SERBP1, HABP4_PAI-RBP1 domain-containing protein, Callithrix jacchus

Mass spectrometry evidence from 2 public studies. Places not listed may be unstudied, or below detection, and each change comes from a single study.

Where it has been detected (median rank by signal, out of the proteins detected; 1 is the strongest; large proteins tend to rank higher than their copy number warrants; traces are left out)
  testicular peritubular cells: rank 470 of 2200 (1 study)
  testis: rank 1600 of 2500 (1 study)

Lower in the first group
  bleomycin (25 µg/ml, 24 h, analysed after 10 days) vs DMSO vehicle [immortalized marmoset testicular peritubular cells (iMKTPC) in culture]: 1.6× (n=4)